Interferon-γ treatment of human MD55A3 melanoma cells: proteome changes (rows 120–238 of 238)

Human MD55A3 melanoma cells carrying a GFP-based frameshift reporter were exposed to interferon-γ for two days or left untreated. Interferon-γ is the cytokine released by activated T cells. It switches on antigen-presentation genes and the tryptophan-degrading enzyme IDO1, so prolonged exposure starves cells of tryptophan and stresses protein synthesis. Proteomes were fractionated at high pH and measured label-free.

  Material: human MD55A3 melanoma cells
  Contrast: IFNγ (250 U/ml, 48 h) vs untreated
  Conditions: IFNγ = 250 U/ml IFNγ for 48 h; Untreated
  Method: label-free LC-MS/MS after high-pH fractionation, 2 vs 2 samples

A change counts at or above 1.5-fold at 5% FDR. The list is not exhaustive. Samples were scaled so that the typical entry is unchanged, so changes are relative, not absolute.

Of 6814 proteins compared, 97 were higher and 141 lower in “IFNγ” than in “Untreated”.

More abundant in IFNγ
  STAT1  6.3×, 2/2 agree
  UBE2L6  6.3×, 2/2 agree
  APOL2  6.1×, 2/2 agree
  TXNIP  5.7×, 2/2 agree
  HLA-B  5.6×, 2/2 agree
  CENPT  5.5×, 2/2 agree
  PDE4B  5.2×, 2/2 agree
  MAFF  5.1×, 2/2 agree
  SP110  5.1×, 2/2 agree
  PARP14  5.1×, 2/2 agree
  MT2A  4.8×, 2/2 agree
  CHCHD2  4.8×, 2/2 agree
  BCL3  4.7×, 2/2 agree
  SHFL  4.5×, 2/2 agree
  PML  4.5×, 2/2 agree
  PSME2  4.1×, 2/2 agree
  HLA-DRB1  4×, 2/2 agree
  PSMB8  3.9×, 2/2 agree
  CEBPB  3.8×, 2/2 agree
  AKIRIN2  3.8×, 2/2 agree
  MT1X  3.6×, 2/2 agree
  MCL1  3.5×, 2/2 agree
  DUSP3  3.5×, 2/2 agree
  RPL37  3.5×, 2/2 agree
  ADPRS  3.4×, 2/2 agree
  PLIN2  3.2×, 2/2 agree
  ZFP36L1  3.2×, 2/2 agree
  STX4  3.2×, 2/2 agree
  LAP3  3×, 2/2 agree
  SQSTM1  3×, 2/2 agree
  ISOC2  3×, 2/2 agree
  RNPS1  2.9×, 2/2 agree
  CSTF2  2.8×, 2/2 agree
  GUK1  2.8×, 2/2 agree
  NUCKS1  2.7×, 2/2 agree
  TIMM9  2.7×, 2/2 agree
  FHL3  2.6×, 2/2 agree
  SNRPD2  2.5×, 2/2 agree
  NIP7  2.4×, 2/2 agree
  DNTTIP2  2.4×, 2/2 agree
  S100A11  2.4×, 2/2 agree
  PNO1  2.4×, 2/2 agree
  POLE3  2.4×, 2/2 agree
  ETHE1  2.3×, 2/2 agree
  LUC7L  2.3×, 2/2 agree
  THUMPD1  2.3×, 2/2 agree
  MAP1B  2.2×, 2/2 agree
  AK2  2.2×, 2/2 agree
  YBX1  2.2×, 2/2 agree
  PSMA5  2.2×, 2/2 agree
  NIFK  2.2×, 2/2 agree
  FTH1  2.2×, 2/2 agree
  CSTF2T  2.1×, 2/2 agree
  DNAJC7  2.1×, 2/2 agree
  AIMP1  2×, 2/2 agree
  TBCA  1.9×, 2/2 agree
  RPL11  1.9×, 2/2 agree
  HINT1  1.9×, 2/2 agree

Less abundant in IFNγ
  TYMS  6.5×, 2/2 agree
  CDH19  6.4×, 2/2 agree
  ABCA8  6.3×, 2/2 agree
  RFWD3  6.3×, 2/2 agree
  RGS2  6.3×, 2/2 agree
  WWTR1  5.7×, 2/2 agree
  JUP  5.4×, 2/2 agree
  OAT  5.3×, 2/2 agree
  COL6A1  5.3×, 2/2 agree
  KDM3A  5.3×, 2/2 agree
  IGFBP5  5.2×, 2/2 agree
  CPD  5.1×, 2/2 agree
  PBXIP1  5×, 2/2 agree
  THBS2  4.7×, 2/2 agree
  TESC  4.6×, 2/2 agree
  NUF2  4.6×, 2/2 agree
  HLTF  4.5×, 2/2 agree
  PTK7  4.3×, 2/2 agree
  SOX10  4.1×, 2/2 agree
  MTR  4×, 2/2 agree
  TOP2A  3.9×, 2/2 agree
  CEP85  3.8×, 2/2 agree
  P4HA2  3.8×, 2/2 agree
  AHDC1  3.7×, 2/2 agree
  SOX5  3.7×, 2/2 agree
  NCOR2  3.7×, 2/2 agree
  LAMC1  3.6×, 2/2 agree
  ITGA1  3.6×, 2/2 agree
  NID1  3.5×, 2/2 agree
  PYGL  3.4×, 2/2 agree
  MTCL2  3.3×, 2/2 agree
  AGRN  3.3×, 2/2 agree
  PPFIBP1  3.3×, 2/2 agree
  HIF1A  3.1×, 2/2 agree
  SERPINE2  3.1×, 2/2 agree
  KANK2  2.8×, 2/2 agree
  CAPS  2.7×, 2/2 agree
  PLOD2  2.7×, 2/2 agree
  CENPF  2.6×, 2/2 agree
  CCDC88A  2.6×, 2/2 agree
  MAGED2  2.6×, 2/2 agree
  L1CAM  2.5×, 2/2 agree
  TANC1  2.3×, 2/2 agree
  AKAP12  2.1×, 2/2 agree
  LRPPRC  2×, 2/2 agree
  SPTBN1  1.9×, 2/2 agree

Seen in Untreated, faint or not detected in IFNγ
  BCHE  2/2 replicates
  BRCA1  2/2 replicates
  FSTL1  2/2 replicates
  SMAD6  2/2 replicates
  SLC5A3  2/2 replicates
  NFE2L3  2/2 replicates
  TTLL4  2/2 replicates
  NUDT1  2/2 replicates
  REV1  2/2 replicates
  SLIT2  2/2 replicates
  CHADL  2/2 replicates
  HMOX1  2/2 replicates
  USP20  2/2 replicates
  MMP8  2/2 replicates
  HFE  2/2 replicates